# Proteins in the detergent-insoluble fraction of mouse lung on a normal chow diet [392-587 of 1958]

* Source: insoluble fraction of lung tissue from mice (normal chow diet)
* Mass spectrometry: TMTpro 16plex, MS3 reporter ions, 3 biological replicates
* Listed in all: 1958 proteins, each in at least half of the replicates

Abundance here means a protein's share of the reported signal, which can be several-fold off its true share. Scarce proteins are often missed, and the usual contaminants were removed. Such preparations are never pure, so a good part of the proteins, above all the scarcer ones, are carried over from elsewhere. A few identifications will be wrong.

rank	symbol	accession	description	amount (%)	known_location
392	Rps19	Q9CZX8	Small ribosomal subunit protein eS19	0.033	cytoplasm and nucleus
393	Ctnnb1	Q02248	Catenin beta-1	0.033	cytoplasm and nucleus
394	Plvap	Q91VC4	Plasmalemma vesicle-associated protein	0.033	cell membrane and membrane
395	Sfpq	Q8VIJ6	Splicing factor, proline- and glutamine-rich	0.033	nucleus and cytoplasm
396	Coro1a	O89053	Coronin-1A	0.033	cytoplasm and cytoskeleton
397	Limch1	Q3UH68	LIM and calponin homology domains-containing protein 1	0.033	cytoplasm and cytoskeleton
398	Pc	Q05920	Pyruvate carboxylase, mitochondrial	0.033	mitochondrion
399	Gsto1	O09131	Glutathione S-transferase omega-1	0.033	cytoplasm and cytosol
400	Akr1a1	Q9JII6	Aldo-keto reductase family 1 member A1	0.033	cytoplasm and cytosol
401	Alcam	Q61490	CD166 antigen	0.033	cell membrane and cell projection
402	Tpm3	P21107	Tropomyosin alpha-3 chain	0.033	cytoplasm and cytoskeleton
403	Wars1	P32921	Tryptophan--tRNA ligase, cytoplasmic	0.033	cytoplasm
404	Cct3	P80318	T-complex protein 1 subunit gamma	0.033	cytoplasm
405	Tmod1	P49813	Tropomodulin-1	0.033	cytoplasm and cytoskeleton
406	Nt5e	Q61503	5'-nucleotidase	0.033	cell membrane
407	Nono	Q99K48	Non-POU domain-containing octamer-binding protein	0.032	nucleus and nucleolus
408	Septin2	P42208	Septin-2	0.032	cytoplasm and cytoskeleton
409	Ywhaq	P68254	14-3-3 protein theta	0.032	cytoplasm
410	Bpgm	P15327	Bisphosphoglycerate mutase	0.032	
411	Ighg2c	P01864	Ig gamma-2A chain C region secreted form	0.032	secreted
412	Idh3a	Q9D6R2	Isocitrate dehydrogenase [NAD] subunit alpha, mitochondrial	0.032	mitochondrion
413	Hnrnpc	Q9Z204	Heterogeneous nuclear ribonucleoproteins C1/C2	0.032	nucleus
414	Chchd3	Q9CRB9	MICOS complex subunit Mic19	0.031	mitochondrion and cytoplasm
415	Hspe1	Q64433	10 kDa heat shock protein, mitochondrial	0.031	mitochondrion
416	Hadhb	Q99JY0	Trifunctional enzyme subunit beta, mitochondrial	0.031	mitochondrion and endoplasmic reticulum
417	Cd47	Q61735	Leukocyte surface antigen CD47	0.031	cell membrane
418	Psma7	Q9Z2U0	Proteasome subunit alpha type-7	0.031	cytoplasm and nucleus
419	Septin11	Q8C1B7	Septin-11	0.031	cytoplasm and cytoskeleton
420	Rpl5	P47962	Large ribosomal subunit protein uL18	0.031	cytoplasm and nucleus
421	Pdcd6ip	Q9WU78	Programmed cell death 6-interacting protein	0.031	cytoplasm and cytosol
422	Pcbp2	Q61990	Poly(rC)-binding protein 2	0.031	nucleus and cytoplasm
423	Ptbp1	P17225	Polypyrimidine tract-binding protein 1	0.031	nucleus
424	Slc25a3	Q8VEM8	Solute carrier family 25 member 3	0.031	mitochondrion
425	Echs1	Q8BH95	Enoyl-CoA hydratase, mitochondrial	0.03	mitochondrion
426	Ahsg	P29699	Alpha-2-HS-glycoprotein	0.03	secreted
427	Ephx1	Q9D379	Epoxide hydrolase 1	0.03	microsome membrane and endoplasmic reticulum
428	Rac1/Rac3	P63001	Ras-related C3 botulinum toxin substrate 1	0.03	cell membrane and melanosome
429	Atox1	O08997	Copper transport protein ATOX1	0.03	
430	Mvp	Q9EQK5	Major vault protein	0.03	cytoplasm and nucleus
431	Sdha	Q8K2B3	Succinate dehydrogenase [ubiquinone] flavoprotein subunit, mitochondrial	0.03	mitochondrion
432	Itga3	Q62470	Integrin alpha-3	0.03	cell membrane and cell projection
433	Ahnak2	A0A7N9VR94	AHNAK nucleoprotein 2	0.03	
434	Entpd1	P55772	Ectonucleoside triphosphate diphosphohydrolase 1	0.03	membrane and caveola
435	Ndufs1	Q91VD9	NADH-ubiquinone oxidoreductase 75 kDa subunit, mitochondrial	0.03	mitochondrion
436	Hyou1	Q9JKR6	Hypoxia up-regulated protein 1	0.03	endoplasmic reticulum
437	Epb41	P48193	Protein 4.1	0.029	nucleus and cytoplasm
438	Vwa5a	Q99KC8	von Willebrand factor A domain-containing protein 5A	0.029	
439	H2az2/H2az1	Q3THW5	Histone H2A.V	0.029	nucleus and chromosome
440	Apoc1	P34928	Apolipoprotein C-I	0.029	secreted
441	Rpsa	P14206	Small ribosomal subunit protein uS2	0.029	cell membrane and cytoplasm
442	Eci1	P42125	Enoyl-CoA delta isomerase 1, mitochondrial	0.029	mitochondrion
443	Cbr1	P48758	Carbonyl reductase [NADPH] 1	0.029	cytoplasm
444	Rack1	P68040	Small ribosomal subunit protein RACK1	0.029	cell membrane and cytoplasm
445	Ap2a2	P17427	AP-2 complex subunit alpha-2	0.029	cell membrane and membrane
446	Eef1b	O70251	Elongation factor 1-beta	0.029	
447	Hnrnpab	Q99020	Heterogeneous nuclear ribonucleoprotein A/B	0.029	nucleus and cytoplasm
448	Capns1	O88456	Calpain small subunit 1	0.029	cytoplasm and cell membrane
449	Cox7a2	P48771	Cytochrome c oxidase subunit 7A2, mitochondrial	0.029	mitochondrion
450	Eif4a1	P60843	Eukaryotic initiation factor 4A-I	0.029	cytoplasm and perinuclear region
451	Hnrnpd	Q60668	Heterogeneous nuclear ribonucleoprotein D0	0.028	nucleus and cytoplasm
452	Rpn2	Q9DBG6	Dolichyl-diphosphooligosaccharide--protein glycosyltransferase subunit 2	0.028	endoplasmic reticulum
453	Dlst	Q9D2G2	Dihydrolipoyllysine-residue succinyltransferase component of 2-oxoglutarate dehydrogenase complex, mitochondrial	0.028	mitochondrion and nucleus
454	Rps3	P62908	Small ribosomal subunit protein uS3	0.028	cytoplasm and nucleus
455	Rps25	P62852	Small ribosomal subunit protein eS25	0.028	cytoplasm
456	Ca4	Q64444	Carbonic anhydrase 4	0.028	cell membrane
457	H1-1	P43275	Histone H1.1	0.028	nucleus and chromosome
458	Pdhb	Q9D051	Pyruvate dehydrogenase E1 component subunit beta, mitochondrial	0.028	mitochondrion
459	Etfb	Q9DCW4	Electron transfer flavoprotein subunit beta	0.028	mitochondrion
460	Hnrnpa1	P49312	Heterogeneous nuclear ribonucleoprotein A1	0.028	nucleus and cytoplasm
461	Ndufa4	Q62425	Cytochrome c oxidase subunit NDUFA4	0.027	mitochondrion
462	Hdgf	P51859	Hepatoma-derived growth factor	0.027	nucleus and cytoplasm
463	Itih4	A6X935	Inter alpha-trypsin inhibitor, heavy chain 4	0.027	secreted
464	Hmgn2	P09602	Non-histone chromosomal protein HMG-17	0.027	nucleus and cytoplasm
465	Sucla2	Q9Z2I9	Succinate--CoA ligase [ADP-forming] subunit beta, mitochondrial	0.027	mitochondrion
466	Pygb	Q8CI94	Glycogen phosphorylase, brain form	0.027	
467	Cd34	Q64314	Hematopoietic progenitor cell antigen CD34	0.027	membrane
468	Cycs	P62897	Cytochrome c, somatic	0.027	mitochondrion
469	Tufm	Q8BFR5	Elongation factor Tu, mitochondrial	0.027	mitochondrion
470	Capn2	O08529	Calpain-2 catalytic subunit	0.027	cytoplasm and cell membrane
471	Scn7a	B1AYL1	Sodium channel protein type 7 subunit alpha	0.027	cell membrane
472	Fkbp4	P30416	Peptidyl-prolyl cis-trans isomerase FKBP4	0.027	cytoplasm and cytosol
473	Decr1	Q9CQ62	2,4-dienoyl-CoA reductase [(3E)-enoyl-CoA-producing], mitochondrial	0.027	mitochondrion
474	Myo1d	Q5SYD0	Unconventional myosin-Id	0.027	cytoplasm and perikaryon
475	Ctsh	P49935	Pro-cathepsin H	0.027	lysosome
476	Atp5f1c	Q91VR2	ATP synthase F(1) complex subunit gamma, mitochondrial	0.027	mitochondrion
477	Cct6a	P80317	T-complex protein 1 subunit zeta	0.026	cytoplasm
478	Cstb	Q62426	Cystatin-B	0.026	cytoplasm
479	Hnrnpf	Q9Z2X1	Heterogeneous nuclear ribonucleoprotein F	0.026	nucleus and nucleoplasm
480	Rtn4	Q99P72	Reticulon-4	0.026	endoplasmic reticulum and cell membrane
481	Cfb	P04186	Complement factor B	0.026	secreted and cell surface
482	Slc25a5	P51881	ADP/ATP translocase 2	0.026	mitochondrion and membrane
483	Maoa	Q64133	Amine oxidase [flavin-containing] A	0.026	mitochondrion
484	Ran	P62827	GTP-binding nuclear protein Ran	0.026	nucleus and cytoplasm
485	Rab2a	P53994	Ras-related protein Rab-2A	0.026	endoplasmic reticulum and melanosome
486	Lasp1	Q61792	LIM and SH3 domain protein 1	0.026	cytoplasm and cell cortex
487	Serpinb6b	O08804	NK13	0.026	
488	Clic1	Q9Z1Q5	Chloride intracellular channel protein 1	0.026	nucleus and cytoplasm
489	Tinagl1	Q99JR5	Tubulointerstitial nephritis antigen-like	0.025	secreted
490	Eno3	P21550	Beta-enolase	0.025	cytoplasm
491	Rab14	Q91V41	Ras-related protein Rab-14	0.025	recycling endosome and early endosome membrane
492	Rpl31	P62900	Large ribosomal subunit protein eL31	0.025	cytoplasm
493	Sh3bgrl	Q9JJU8	Adapter Sh3bgrl	0.025	cytoplasm and cytosol
494	Rpl4	Q9D8E6	Large ribosomal subunit protein uL4	0.025	cytoplasm
495	Cct8	P42932	T-complex protein 1 subunit theta	0.025	cytoplasm and cytoskeleton
496	Pacsin2	Q9WVE8	Protein kinase C and casein kinase substrate in neurons protein 2	0.025	cytoplasm and cytoskeleton
497	Rbmxl1	Q91VM5	RNA binding motif protein, X-linked-like-1	0.025	nucleus
498	Atp5pb	Q9CQQ7	ATP synthase peripheral stalk subunit b, mitochondrial	0.024	mitochondrion
499	Tcp1	P11983	T-complex protein 1 subunit alpha	0.024	cytoplasm and cytosol
500	Hnrnpl	Q8R081	Heterogeneous nuclear ribonucleoprotein L	0.024	nucleus and nucleoplasm
501	Set	Q9EQU5	Protein SET	0.024	cytoplasm and cytosol
502	Stmn1	P54227	Stathmin	0.024	cytoplasm and cytoskeleton
503	Snca	O55042	Alpha-synuclein	0.024	cytoplasm and membrane
504	Ddah2	Q99LD8	Putative hydrolase DDAH2	0.024	cytoplasm and mitochondrion
505	Rps4x	P62702	Small ribosomal subunit protein eS4	0.024	cytoplasm and nucleus
506	Rpl17	Q9CPR4	Large ribosomal subunit protein uL22	0.024	cytoplasm
507	Gdi1	P50396	Rab GDP dissociation inhibitor alpha	0.024	cytoplasm and Golgi
508	Dpp4	P28843	Dipeptidyl peptidase 4	0.024	secreted and cell membrane
509	Rbp1	Q00915	Retinol-binding protein 1	0.023	cytoplasm and lipid droplet
510	Pa2g4	P50580	Proliferation-associated protein 2G4	0.023	cytoplasm and nucleus
511	Adk	P55264	Adenosine kinase	0.023	nucleus and cytoplasm
512	Stx7	O70439	Syntaxin-7	0.023	early endosome membrane
513	Mthfd1	Q922D8	C-1-tetrahydrofolate synthase, cytoplasmic	0.023	cytoplasm
514	Pon1	P52430	Serum paraoxonase/arylesterase 1	0.023	secreted and extracellular space
515	Pdia6	Q922R8	Protein disulfide-isomerase A6	0.023	endoplasmic reticulum and cell membrane
516	Cldn18	P56857	Claudin-18	0.023	cell junction and tight junction
517	Aldh1a7	O35945	Aldehyde dehydrogenase, cytosolic 1	0.023	cytoplasm
518	Arpc2	Q9CVB6	Actin-related protein 2/3 complex subunit 2	0.023	cytoplasm and cytoskeleton
519	Rpl13	P47963	Large ribosomal subunit protein eL13	0.023	cytoplasm
520	Hspa12b	Q9CZJ2	Heat shock 70 kDa protein 12B	0.023	
521	Sftpb	P50405	Pulmonary surfactant-associated protein B	0.023	secreted and extracellular space
522	Atp2b1	G5E829	Plasma membrane calcium-transporting ATPase 1	0.023	cell membrane and basolateral cell membrane
523	Actr2	P61161	Actin-related protein 2	0.023	cytoplasm and cytoskeleton
524	Mapre1	Q61166	Microtubule-associated protein RP/EB family member 1	0.022	cytoplasm and cytoskeleton
525	Ube2l3	P68037	Ubiquitin-conjugating enzyme E2 L3	0.022	nucleus and cytoplasm
526	Psmc3	O88685	26S proteasome regulatory subunit 6A	0.022	cytoplasm and nucleus
527	Phb2	O35129	Prohibitin-2	0.022	mitochondrion and cytoplasm
528	Rpl23a	P62751	Large ribosomal subunit protein uL23	0.022	cytoplasm and nucleus
529	Hpcal1	P62748	Hippocalcin-like protein 1	0.022	membrane
530	Mcam	Q8R2Y2	Cell surface glycoprotein MUC18	0.022	membrane
531	Septin9	Q80UG5	Septin-9	0.022	cytoplasm and cytoskeleton
532	Oxct1	Q9D0K2	Succinyl-CoA:3-ketoacid coenzyme A transferase 1, mitochondrial	0.022	mitochondrion
533	Rras	P10833	Ras-related protein R-Ras	0.022	cell membrane
534	Hnrnpm	Q9D0E1	Heterogeneous nuclear ribonucleoprotein M	0.022	nucleus
535	Cd9	P40240	CD9 antigen	0.022	cell membrane and membrane
536	Rps3a	P97351	Small ribosomal subunit protein eS1	0.022	cytoplasm and nucleus
537	Cox5a	P12787	Cytochrome c oxidase subunit 5A, mitochondrial	0.022	mitochondrion
538	Fbln5	Q9WVH9	Fibulin-5	0.022	secreted and extracellular space
539	Rpl24	Q8BP67	Large ribosomal subunit protein eL24	0.021	cytoplasm
540	Oat	P29758	Ornithine aminotransferase, mitochondrial	0.021	mitochondrion
541	Ftl1	P29391	Ferritin light chain 1	0.021	cytoplasm and cytoplasmic vesicle
542	Cisd1	Q91WS0	CDGSH iron-sulfur domain-containing protein 1	0.021	mitochondrion
543	Podxl	Q9R0M4	Podocalyxin	0.021	apical cell membrane and cell projection
544	Cct7	P80313	T-complex protein 1 subunit eta	0.021	cytoplasm
545	Eef1d	P57776	Elongation factor 1-delta	0.021	nucleus
546	Capzb	P47757	F-actin-capping protein subunit beta	0.021	cytoplasm and cytoskeleton
547	Gpx1	P11352	Glutathione peroxidase 1	0.021	cytoplasm and mitochondrion
548	Col4a2	P08122	Collagen alpha-2(IV) chain	0.021	secreted and extracellular space
549	Apoe	P08226	Apolipoprotein E	0.021	secreted and extracellular space
550	Hspa1a/Hspa1b	Q61696	Heat shock 70 kDa protein 1A	0.021	cytoplasm and nucleus
551	Orm1/Orm2	Q60590	Alpha-1-acid glycoprotein 1	0.021	secreted
552	Psma5	Q9Z2U1	Proteasome subunit alpha type-5	0.021	cytoplasm and nucleus
553	Mup18/Mup1/Mup6/…	A2BIM8	Major urinary protein 18	0.021	secreted
554	Pecam1	Q08481	Platelet endothelial cell adhesion molecule	0.021	cell membrane and membrane raft
555	Uqcrb	Q9D855	Cytochrome b-c1 complex subunit 7	0.021	mitochondrion
556	Eef1g	Q9D8N0	Elongation factor 1-gamma	0.021	
557	Psma1	Q9R1P4	Proteasome subunit alpha type-1	0.02	cytoplasm and nucleus
558	Gpx3	P46412	Glutathione peroxidase 3	0.02	secreted
559	Ube2i	P63280	SUMO-conjugating enzyme UBC9	0.02	nucleus and cytoplasm
560	Dnaja1	P63037	DnaJ homolog subfamily A member 1	0.02	membrane and cytoplasm
561	Dbi	P31786	Acyl-CoA-binding protein	0.02	endoplasmic reticulum and Golgi
562	Nap1l1	P28656	Nucleosome assembly protein 1-like 1	0.02	nucleus and cytoplasm
563	Erlin2	Q8BFZ9	Erlin-2	0.02	endoplasmic reticulum
564	Cox6b1	P56391	Cytochrome c oxidase subunit 6B1	0.02	mitochondrion
565	Atp6v1a	P50516	V-type proton ATPase catalytic subunit A	0.02	cytoplasm and cytosol
566	Gpihbp1	Q9D1N2	Glycosylphosphatidylinositol-anchored high density lipoprotein-binding protein 1	0.02	apical cell membrane and basolateral cell membrane
567	Ckmt2	Q6P8J7	Creatine kinase S-type, mitochondrial	0.02	mitochondrion
568	Ddx5	Q61656	Probable ATP-dependent RNA helicase DDX5	0.02	nucleus and nucleolus
569	Arpc1b	Q9WV32	Actin-related protein 2/3 complex subunit 1B	0.02	cytoplasm and cytoskeleton
570	Tmed10	Q9D1D4	Transmembrane emp24 domain-containing protein 10	0.02	endoplasmic reticulum and Golgi
571	Snx1	Q9WV80	Sorting nexin-1	0.02	endosome membrane and Golgi
572	Glo1	Q9CPU0	Lactoylglutathione lyase	0.02	
573	Dek	Q7TNV0	Protein DEK	0.02	nucleus
574	Prkaca	P05132	cAMP-dependent protein kinase catalytic subunit alpha	0.02	cytoplasm and cell membrane
575	Cttn	Q60598	Src substrate cortactin	0.02	cytoplasm and cytoskeleton
576	Lrp1	Q91ZX7	Prolow-density lipoprotein receptor-related protein 1	0.019	cell membrane and membrane
577	Ostf1	Q62422	Osteoclast-stimulating factor 1	0.019	cytoplasm
578	Spr	Q64105	Sepiapterin reductase	0.019	cytoplasm
579	Rps23	P62267	Small ribosomal subunit protein uS12	0.019	cytoplasm and cytosol
580	Ddx39b	Q9Z1N5	Spliceosome RNA helicase Ddx39b	0.019	nucleus and cytoplasm
581	Dctn1	O08788	Dynactin subunit 1	0.019	cytoplasm and cytoskeleton
582	Chmp4b	Q9D8B3	Charged multivesicular body protein 4b	0.019	cytoplasm and cytosol
583	Macroh2a2	Q8CCK0	Core histone macro-H2A.2	0.019	nucleus and chromosome
584	Anxa7	Q07076	Annexin A7	0.019	
585	Psmd1	Q3TXS7	26S proteasome non-ATPase regulatory subunit 1	0.019	
586	Hadh	Q61425	Hydroxyacyl-coenzyme A dehydrogenase, mitochondrial	0.019	mitochondrion and nucleus
587	Khsrp	Q3U0V1	Far upstream element-binding protein 2	0.019	nucleus and cytoplasm